## LOC299567 (LOC299567 protein) in Rattus norvegicus

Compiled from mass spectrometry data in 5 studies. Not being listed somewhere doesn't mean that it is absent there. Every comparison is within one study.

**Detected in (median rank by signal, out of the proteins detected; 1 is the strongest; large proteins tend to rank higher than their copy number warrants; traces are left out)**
- cerebrospinal fluid | #280 of 990 (1 study)
- heart | #3000 of 4400 (3 studies, 2100 to 4500)

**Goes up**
- left ventricular myocardium of adult male Sprague-Dawley rats | 4 h after 13.5 min ischemia-reperfusion vs early time point, without preconditioning | 2.1x (n=8)